Igkv6-14, Immunoglobulin kappa variable 6-14, Mus musculus

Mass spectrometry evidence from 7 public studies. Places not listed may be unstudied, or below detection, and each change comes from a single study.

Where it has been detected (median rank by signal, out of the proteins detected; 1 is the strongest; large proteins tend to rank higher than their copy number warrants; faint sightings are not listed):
efferent mesenteric lymph	#210 of 350 (1 study)
afferent mesenteric lymph	#210 of 330 (1 study)
synovial fluid	#1000 of 2000 (1 study)
heart	#3200 of 6000 (1 study)
liver	#4500 of 7400 (2 studies, 4300 to 4700)

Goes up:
blood plasma of C57BL/6 (Black) mice | 12 days after Trypanosoma brucei brucei infection vs before infection, in control Black mice | 4.4× (n=3)
blood plasma of haptoglobin-knockout mice | 12 days after Trypanosoma brucei brucei infection vs before infection, in haptoglobin-knockout mice | 8.1× (n=3)

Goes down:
Lin-negative leukemia stem cells sorted from spleens of leukemic mice | Slc6a6 (TauT) knockout vs wild type | 1.6× (n=5)